rplY Large ribosomal subunit protein bL25 in Pseudomonas aeruginosa

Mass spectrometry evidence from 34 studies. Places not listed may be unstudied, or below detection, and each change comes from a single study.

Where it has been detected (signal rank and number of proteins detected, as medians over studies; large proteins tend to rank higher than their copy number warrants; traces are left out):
- cultured cells (Pseudomonas aeruginosa with Pseudomonas phage WCHPA-P1) [rank 25 of 3400 (1 study)]
- intracellular in epithelial cells (Pseudomonas aeruginosa with Homo sapiens) [rank 32 of 4200 (1 study)]
- cultured cells [rank 56 of 2300 (24 studies, middle half 36 to 77)]
- cultured cells (Pseudomonas aeruginosa with Pseudomonas phage phiKZ) [rank 84 of 3000 (2 studies, 62 to 110)]
- cultured cells (Pseudomonas aeruginosa with Achromobacter xylosoxidans) [rank 60 of 840 (1 study)]
- pellicle biofilm [rank 620 of 1800 (1 study)]

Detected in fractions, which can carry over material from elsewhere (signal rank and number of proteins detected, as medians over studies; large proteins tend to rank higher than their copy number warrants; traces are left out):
- cultured cells, soluble fraction [rank 34 of 2200 (1 study)]
- cultured cells, membranes [rank 67 of 3600 (1 study)]
- cultured cells, outer membrane [rank 53 of 490 (1 study)]
- cultured cells, extracellular vesicles [rank 130 of 1500 (2 studies, 37 to 230)]
- cultured cells, cell surface [rank 110 of 930 (1 study)]
- cultured cells, culture medium (Pseudomonas aeruginosa with Achromobacter xylosoxidans) [rank 71 of 300 (1 study)]
- cultured cells, polyphosphate granule-enriched pellet [rank 120 of 720 (1 study)]
- cultured cells, culture medium [rank 120 of 440 (3 studies, 50 to 130)]

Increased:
- Pseudomonas aeruginosa UCBPP-PA14 cells in MOPS minimal medium; nutrient-replete growth vs 48 h nitrogen starvation: 4.2x (n=4)

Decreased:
- Pseudomonas aeruginosa PA14 liquid cultures; 6 h vs 1 h of growth: 1.7x (n=4)
- Pseudomonas aeruginosa PA14 liquid cultures; 10 h vs 1 h of growth: 2.8x (n=4)